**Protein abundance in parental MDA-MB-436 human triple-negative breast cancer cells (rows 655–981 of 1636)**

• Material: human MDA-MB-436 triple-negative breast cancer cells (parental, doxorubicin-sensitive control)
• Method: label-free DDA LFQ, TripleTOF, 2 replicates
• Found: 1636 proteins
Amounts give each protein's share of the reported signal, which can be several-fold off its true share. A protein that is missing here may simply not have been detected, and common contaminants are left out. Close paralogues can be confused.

| rank | gene name | amount (%) | seen in |
| --- | --- | --- | --- |
| 655 | S100A10 | 0.021 | 2/2 |
| 656 | COTL1 | 0.02 | 2/2 |
| 657 | GRHPR | 0.02 | 2/2 |
| 658 | S100A8 | 0.02 | 2/2 |
| 659 | PSIP1 | 0.02 | 2/2 |
| 660 | SRRT | 0.02 | 2/2 |
| 661 | ECHDC1 | 0.02 | 2/2 |
| 662 | GARS1 | 0.02 | 2/2 |
| 663 | EFHD2 | 0.02 | 2/2 |
| 664 | GMPS | 0.02 | 2/2 |
| 665 | CCDC124 | 0.02 | 2/2 |
| 666 | WARS1 | 0.02 | 2/2 |
| 667 | ATP5PB | 0.02 | 2/2 |
| 668 | PPP1R7 | 0.019 | 2/2 |
| 669 | MAP2K1 | 0.019 | 2/2 |
| 670 | RPS23 | 0.019 | 2/2 |
| 671 | UGP2 | 0.019 | 2/2 |
| 672 | RPL27A | 0.019 | 2/2 |
| 673 | PGLS | 0.019 | 2/2 |
| 674 | ATP6V1A | 0.019 | 2/2 |
| 675 | ENAH | 0.019 | 2/2 |
| 676 | EFTUD2 | 0.019 | 2/2 |
| 677 | SSR1 | 0.019 | 2/2 |
| 678 | ATAD3A | 0.019 | 2/2 |
| 679 | GNPDA1 | 0.019 | 2/2 |
| 680 | DYNLL1/DYNLL2 | 0.019 | 2/2 |
| 681 | EIF3K | 0.019 | 2/2 |
| 682 | DIABLO | 0.018 | 2/2 |
| 683 | PCNP | 0.018 | 2/2 |
| 684 | IMMT | 0.018 | 2/2 |
| 685 | HEXB | 0.018 | 2/2 |
| 686 | GOT1 | 0.018 | 2/2 |
| 687 | SH3BGRL3 | 0.018 | 2/2 |
| 688 | ARPC5L | 0.018 | 2/2 |
| 689 | RPL34 | 0.018 | 2/2 |
| 690 | ITPA | 0.018 | 2/2 |
| 691 | UBE2I | 0.018 | 2/2 |
| 692 | PDCD6IP | 0.018 | 2/2 |
| 693 | TRA2A | 0.018 | 2/2 |
| 694 | EIF2AK2 | 0.018 | 2/2 |
| 695 | FARSA | 0.018 | 2/2 |
| 696 | NFU1 | 0.018 | 2/2 |
| 697 | DNM1L | 0.018 | 2/2 |
| 698 | SNRPG/SNRPGP15 | 0.018 | 2/2 |
| 699 | EIF3H | 0.018 | 2/2 |
| 700 | PPT1 | 0.018 | 2/2 |
| 701 | EIF3M | 0.017 | 2/2 |
| 702 | ARF4 | 0.017 | 2/2 |
| 703 | GSTK1 | 0.017 | 2/2 |
| 704 | PDHA1 | 0.017 | 2/2 |
| 705 | LYAR | 0.017 | 2/2 |
| 706 | NPM3 | 0.017 | 2/2 |
| 707 | RALA | 0.017 | 2/2 |
| 708 | SLC3A2 | 0.017 | 2/2 |
| 709 | TOMM34 | 0.017 | 2/2 |
| 710 | PSMB6 | 0.017 | 2/2 |
| 711 | NAA50 | 0.017 | 2/2 |
| 712 | TXNDC17 | 0.017 | 2/2 |
| 713 | SEC22B | 0.017 | 2/2 |
| 714 | ATP6V1B2 | 0.017 | 2/2 |
| 715 | RHEB | 0.017 | 2/2 |
| 716 | LARS1 | 0.017 | 2/2 |
| 717 | SRSF10 | 0.017 | 2/2 |
| 718 | HEBP2 | 0.017 | 2/2 |
| 719 | EIF4G1 | 0.017 | 2/2 |
| 720 | PBDC1 | 0.017 | 2/2 |
| 721 | MCM4 | 0.017 | 2/2 |
| 722 | CYC1 | 0.017 | 2/2 |
| 723 | NIBAN2 | 0.017 | 2/2 |
| 724 | ABCE1 | 0.017 | 2/2 |
| 725 | EIF3G | 0.017 | 2/2 |
| 726 | NDUFA8 | 0.017 | 2/2 |
| 727 | NAA15 | 0.016 | 2/2 |
| 728 | PALM2AKAP2 | 0.016 | 2/2 |
| 729 | BAG2 | 0.016 | 2/2 |
| 730 | CFL2 | 0.016 | 2/2 |
| 731 | GTF2I | 0.016 | 2/2 |
| 732 | DYNLRB1 | 0.016 | 2/2 |
| 733 | DPYSL3 | 0.016 | 2/2 |
| 734 | ACAT2 | 0.016 | 2/2 |
| 735 | RAB2A/RAB2B | 0.016 | 2/2 |
| 736 | DTYMK | 0.016 | 2/2 |
| 737 | SNRPF | 0.016 | 2/2 |
| 738 | CNDP2 | 0.016 | 2/2 |
| 739 | SHTN1 | 0.016 | 2/2 |
| 740 | DFFA | 0.016 | 2/2 |
| 741 | BCCIP | 0.016 | 2/2 |
| 742 | RPL35A | 0.016 | 2/2 |
| 743 | FARSB | 0.016 | 2/2 |
| 744 | SART1 | 0.016 | 2/2 |
| 745 | SYAP1 | 0.016 | 2/2 |
| 746 | ATP5F1C | 0.016 | 2/2 |
| 747 | PRDX4 | 0.016 | 2/2 |
| 748 | GSS | 0.016 | 2/2 |
| 749 | PSMB3 | 0.016 | 2/2 |
| 750 | U2AF1 | 0.016 | 2/2 |
| 751 | PSPH | 0.016 | 2/2 |
| 752 | UQCRC1 | 0.016 | 2/2 |
| 753 | NUCB1 | 0.016 | 2/2 |
| 754 | DSTN | 0.016 | 2/2 |
| 755 | MYL1/MYL3 | 0.016 | 2/2 |
| 756 | RAD23A | 0.015 | 2/2 |
| 757 | SRSF11 | 0.015 | 2/2 |
| 758 | GPX1 | 0.015 | 2/2 |
| 759 | WASF2 | 0.015 | 2/2 |
| 760 | MRPS31 | 0.015 | 2/2 |
| 761 | S100A13 | 0.015 | 2/2 |
| 762 | DDX19B/DDX19A | 0.015 | 2/2 |
| 763 | G3BP2 | 0.015 | 2/2 |
| 764 | CBX1 | 0.015 | 2/2 |
| 765 | FUBP3 | 0.015 | 2/2 |
| 766 | GART | 0.015 | 2/2 |
| 767 | DDX17 | 0.015 | 2/2 |
| 768 | ABHD11 | 0.015 | 2/2 |
| 769 | PDHB | 0.015 | 2/2 |
| 770 | PDCL3 | 0.015 | 2/2 |
| 771 | NAA10 | 0.015 | 2/2 |
| 772 | PAK2 | 0.015 | 2/2 |
| 773 | SH3GL1 | 0.015 | 2/2 |
| 774 | RNH1 | 0.015 | 2/2 |
| 775 | RRBP1 | 0.015 | 2/2 |
| 776 | QDPR | 0.015 | 2/2 |
| 777 | SON | 0.015 | 2/2 |
| 778 | BIN1 | 0.015 | 2/2 |
| 779 | DDT/DDTL | 0.015 | 2/2 |
| 780 | GUK1 | 0.015 | 2/2 |
| 781 | SUMO1 | 0.015 | 2/2 |
| 782 | PSMD1 | 0.015 | 2/2 |
| 783 | CNN2 | 0.015 | 2/2 |
| 784 | PDCD10 | 0.015 | 2/2 |
| 785 | ADGRE5 | 0.015 | 2/2 |
| 786 | ATOX1 | 0.014 | 2/2 |
| 787 | PPM1G | 0.014 | 2/2 |
| 788 | SH3GLB2 | 0.014 | 2/2 |
| 789 | IDH3A | 0.014 | 2/2 |
| 790 | FAHD1 | 0.014 | 2/2 |
| 791 | RAB14 | 0.014 | 2/2 |
| 792 | ELAVL1 | 0.014 | 2/2 |
| 793 | FXR1 | 0.014 | 2/2 |
| 794 | ECI1 | 0.014 | 2/2 |
| 795 | CLIP1 | 0.014 | 2/2 |
| 796 | TUBA4A | 0.014 | 2/2 |
| 797 | TCERG1 | 0.014 | 2/2 |
| 798 | FAM98B | 0.014 | 2/2 |
| 799 | CRYZ | 0.014 | 2/2 |
| 800 | SNRPB2 | 0.014 | 2/2 |
| 801 | RCC1 | 0.014 | 2/2 |
| 802 | RPL32 | 0.014 | 2/2 |
| 803 | UCHL5 | 0.014 | 2/2 |
| 804 | ATP6V1F | 0.014 | 2/2 |
| 805 | IGF2BP3 | 0.014 | 2/2 |
| 806 | EIF4E | 0.014 | 2/2 |
| 807 | SNX6 | 0.014 | 2/2 |
| 808 | DDX39A | 0.014 | 2/2 |
| 809 | SNX12 | 0.014 | 2/2 |
| 810 | ACAA2 | 0.014 | 2/2 |
| 811 | PSMB4 | 0.014 | 1/2 |
| 812 | RAB5C | 0.013 | 2/2 |
| 813 | HDDC2 | 0.013 | 2/2 |
| 814 | PGM3 | 0.013 | 2/2 |
| 815 | RPL19 | 0.013 | 2/2 |
| 816 | SH3GLB1 | 0.013 | 2/2 |
| 817 | COPZ1 | 0.013 | 2/2 |
| 818 | TIMM44 | 0.013 | 2/2 |
| 819 | PSMD9 | 0.013 | 2/2 |
| 820 | TRA2B | 0.013 | 2/2 |
| 821 | PDHX | 0.013 | 2/2 |
| 822 | IAH1 | 0.013 | 2/2 |
| 823 | PAFAH1B2 | 0.013 | 2/2 |
| 824 | MBD3 | 0.013 | 2/2 |
| 825 | HINT2 | 0.013 | 2/2 |
| 826 | HSDL2 | 0.013 | 2/2 |
| 827 | ANXA8/ANXA8L1 | 0.013 | 2/2 |
| 828 | RAB18 | 0.013 | 2/2 |
| 829 | PTMS | 0.013 | 2/2 |
| 830 | GNB1 | 0.013 | 2/2 |
| 831 | ACTR1A | 0.013 | 2/2 |
| 832 | SCRN1 | 0.013 | 2/2 |
| 833 | HNRNPUL2 | 0.013 | 2/2 |
| 834 | BICD2 | 0.013 | 2/2 |
| 835 | ADH5 | 0.013 | 2/2 |
| 836 | GNAI2/GNAI3 | 0.013 | 2/2 |
| 837 | ARPC3 | 0.013 | 2/2 |
| 838 | CAPN2 | 0.013 | 2/2 |
| 839 | H2AZ2/H2AZ1 | 0.013 | 1/2 |
| 840 | GCLM | 0.013 | 2/2 |
| 841 | LONP1 | 0.013 | 2/2 |
| 842 | KARS1 | 0.012 | 2/2 |
| 843 | CHP1 | 0.012 | 2/2 |
| 844 | LSM4 | 0.012 | 2/2 |
| 845 | NUCKS1 | 0.012 | 2/2 |
| 846 | PGM2 | 0.012 | 2/2 |
| 847 | CUTA | 0.012 | 2/2 |
| 848 | CTNNA1 | 0.012 | 2/2 |
| 849 | HGH1 | 0.012 | 2/2 |
| 850 | LSM3 | 0.012 | 1/2 |
| 851 | HDLBP | 0.012 | 2/2 |
| 852 | NOP16 | 0.012 | 2/2 |
| 853 | LRRC47 | 0.012 | 2/2 |
| 854 | PRPF3 | 0.012 | 2/2 |
| 855 | BCAP31 | 0.012 | 2/2 |
| 856 | GSTM3 | 0.012 | 2/2 |
| 857 | NDUFS5 | 0.012 | 2/2 |
| 858 | PAWR | 0.012 | 2/2 |
| 859 | NOP2 | 0.012 | 2/2 |
| 860 | ARPC1B | 0.012 | 2/2 |
| 861 | PSMD8 | 0.012 | 2/2 |
| 862 | CSRP1 | 0.012 | 2/2 |
| 863 | PPID | 0.012 | 2/2 |
| 864 | CSNK2A1/CSNK2A3 | 0.012 | 2/2 |
| 865 | POLE3 | 0.012 | 1/2 |
| 866 | PPP1R12A | 0.012 | 2/2 |
| 867 | CYRIB | 0.012 | 2/2 |
| 868 | ELOC | 0.012 | 2/2 |
| 869 | AK4 | 0.012 | 2/2 |
| 870 | TXNDC9 | 0.012 | 2/2 |
| 871 | HADHA | 0.011 | 2/2 |
| 872 | RPL29 | 0.011 | 2/2 |
| 873 | DHX15 | 0.011 | 2/2 |
| 874 | SF3A2 | 0.011 | 2/2 |
| 875 | HEBP1 | 0.011 | 2/2 |
| 876 | CLTB | 0.011 | 2/2 |
| 877 | ASS1 | 0.011 | 2/2 |
| 878 | TOP1 | 0.011 | 2/2 |
| 879 | NDUFAB1 | 0.011 | 2/2 |
| 880 | ACLY | 0.011 | 2/2 |
| 881 | HNRNPH2 | 0.011 | 2/2 |
| 882 | LYPLA1 | 0.011 | 2/2 |
| 883 | TUBB6 | 0.011 | 2/2 |
| 884 | PAIP1 | 0.011 | 2/2 |
| 885 | GNG12 | 0.011 | 2/2 |
| 886 | DHPS | 0.011 | 2/2 |
| 887 | KLC2 | 0.011 | 2/2 |
| 888 | PRRC1 | 0.011 | 2/2 |
| 889 | COPE | 0.011 | 2/2 |
| 890 | RCN3 | 0.011 | 2/2 |
| 891 | TOMM70 | 0.011 | 2/2 |
| 892 | ARHGAP1 | 0.011 | 2/2 |
| 893 | VAMP3 | 0.011 | 2/2 |
| 894 | DPP3 | 0.011 | 2/2 |
| 895 | CAND1 | 0.011 | 2/2 |
| 896 | PSMD12 | 0.011 | 2/2 |
| 897 | MYH10 | 0.011 | 2/2 |
| 898 | PSMD10 | 0.011 | 2/2 |
| 899 | GLS | 0.011 | 2/2 |
| 900 | UAP1 | 0.011 | 2/2 |
| 901 | NAXE | 0.011 | 2/2 |
| 902 | FDPS | 0.011 | 2/2 |
| 903 | TOMM22 | 0.011 | 2/2 |
| 904 | RAB1B | 0.011 | 2/2 |
| 905 | IPO7 | 0.011 | 2/2 |
| 906 | CPSF7 | 0.011 | 2/2 |
| 907 | PRKAR1A | 0.011 | 2/2 |
| 908 | XPO1 | 0.011 | 2/2 |
| 909 | CRKL | 0.011 | 2/2 |
| 910 | TWF2 | 0.011 | 2/2 |
| 911 | SNX1 | 0.01 | 2/2 |
| 912 | GLUD1/GLUD2 | 0.01 | 2/2 |
| 913 | TRIP6 | 0.01 | 2/2 |
| 914 | RTCB | 0.01 | 2/2 |
| 915 | CHMP3 | 0.01 | 2/2 |
| 916 | LSM2 | 0.01 | 2/2 |
| 917 | PSMD5 | 0.01 | 2/2 |
| 918 | PTPN11 | 0.01 | 1/2 |
| 919 | MTHFD1 | 0.01 | 2/2 |
| 920 | TAF15 | 0.01 | 2/2 |
| 921 | FKBP2 | 0.01 | 2/2 |
| 922 | PACSIN3 | 0.01 | 2/2 |
| 923 | TOMM20 | 0.01 | 1/2 |
| 924 | DCTPP1 | 0.01 | 2/2 |
| 925 | SEC13 | 0.0099 | 2/2 |
| 926 | ARL8B | 0.0099 | 2/2 |
| 927 | ACADM | 0.0099 | 2/2 |
| 928 | GORASP2 | 0.0099 | 2/2 |
| 929 | LACTB2 | 0.0098 | 2/2 |
| 930 | SMS | 0.0098 | 2/2 |
| 931 | UBE2C | 0.0098 | 2/2 |
| 932 | PFDN1 | 0.0097 | 2/2 |
| 933 | FAM162A | 0.0097 | 2/2 |
| 934 | SPR | 0.0097 | 2/2 |
| 935 | MRPS23 | 0.0096 | 2/2 |
| 936 | MACROH2A1 | 0.0096 | 2/2 |
| 937 | PTGES2 | 0.0096 | 2/2 |
| 938 | RPL36 | 0.0096 | 1/2 |
| 939 | PITPNB | 0.0096 | 2/2 |
| 940 | NIT2 | 0.0095 | 2/2 |
| 941 | TARDBP | 0.0094 | 2/2 |
| 942 | EIF3E | 0.0094 | 2/2 |
| 943 | RPL37A | 0.0094 | 2/2 |
| 944 | GAR1 | 0.0093 | 2/2 |
| 945 | TTC1 | 0.0093 | 2/2 |
| 946 | GBE1 | 0.0092 | 2/2 |
| 947 | SOD1 | 0.0092 | 1/2 |
| 948 | GTF2F1 | 0.0092 | 2/2 |
| 949 | TXNL1 | 0.0092 | 2/2 |
| 950 | OCIAD1 | 0.0092 | 2/2 |
| 951 | CAT | 0.0092 | 2/2 |
| 952 | OSTF1 | 0.0092 | 2/2 |
| 953 | EIF5B | 0.0092 | 2/2 |
| 954 | GTF2E2 | 0.0091 | 2/2 |
| 955 | LSM5 | 0.0091 | 2/2 |
| 956 | FIS1 | 0.0091 | 2/2 |
| 957 | BRK1 | 0.0091 | 2/2 |
| 958 | ATXN2L | 0.0091 | 2/2 |
| 959 | NPC2 | 0.009 | 2/2 |
| 960 | COX6B1 | 0.009 | 2/2 |
| 961 | NUCB2 | 0.009 | 2/2 |
| 962 | AIP | 0.0089 | 2/2 |
| 963 | CBX5 | 0.0089 | 2/2 |
| 964 | RCN2 | 0.0088 | 1/2 |
| 965 | SMC3 | 0.0088 | 2/2 |
| 966 | SAFB | 0.0087 | 2/2 |
| 967 | RPS15 | 0.0087 | 1/2 |
| 968 | PPIH | 0.0087 | 1/2 |
| 969 | SF3B6 | 0.0087 | 2/2 |
| 970 | ZNRD2 | 0.0087 | 2/2 |
| 971 | STX12 | 0.0086 | 2/2 |
| 972 | COMMD8 | 0.0086 | 2/2 |
| 973 | STAU1 | 0.0086 | 2/2 |
| 974 | ARCN1 | 0.0086 | 2/2 |
| 975 | PRPF40A | 0.0085 | 2/2 |
| 976 | SDCBP | 0.0085 | 2/2 |
| 977 | SAP18 | 0.0085 | 2/2 |
| 978 | MGST1 | 0.0085 | 2/2 |
| 979 | SFXN1 | 0.0085 | 2/2 |
| 980 | KIF5B | 0.0084 | 2/2 |
| 981 | ABI1 | 0.0084 | 2/2 |